== PPP1CA Serine/threonine-protein phosphatase in Chlorocebus sabaeus ==

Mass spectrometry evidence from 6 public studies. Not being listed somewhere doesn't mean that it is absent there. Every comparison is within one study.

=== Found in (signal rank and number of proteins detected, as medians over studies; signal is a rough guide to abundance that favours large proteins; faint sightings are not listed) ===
  COS-7 cells  no. 220 of 7900 (1 study)
  Vero E6 cells  no. 250 of 5100 (2 studies, 210 to 290)
  Vero E6 cells (Chlorocebus sabaeus with Severe acute respiratory syndrome coronavirus 2)  no. 540 of 4300 (5 studies, 220 to 610)